== Transcriptional regulator, MarR family (ZMO0940), Zymomonas mobilis ==

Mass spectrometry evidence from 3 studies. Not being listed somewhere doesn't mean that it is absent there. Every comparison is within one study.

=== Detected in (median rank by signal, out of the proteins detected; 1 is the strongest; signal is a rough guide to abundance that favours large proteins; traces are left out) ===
• cultured cells: rank 1100 of 1700 (1 study)

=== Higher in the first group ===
• Zymomonas mobilis ZM4 cells grown in rich medium with glucose; aerobic vs anaerobic growth, rich medium, growth phase: 1.6× (n=3)
• Zymomonas mobilis ZM4 cells grown in rich medium with glucose; aerobic vs anaerobic growth, rich medium, stationary phase: 1.5× (n=3)
• Zymomonas mobilis ZM4 cultures grown anaerobically; 25% hydrolysate vs minimal medium: 2.6× (n=3)
• Zymomonas mobilis ZM4 cultures grown anaerobically; 50% hydrolysate vs minimal medium: 3.4× (n=3)
• Zymomonas mobilis ZM4 cultures grown anaerobically; 100% hydrolysate vs minimal medium: 4.2× (n=3)
• Zymomonas mobilis ZM4 cultures grown anaerobically; 0.3 M ethanol vs untreated minimal medium: 1.6× (n=3); this study has 2 more such comparisons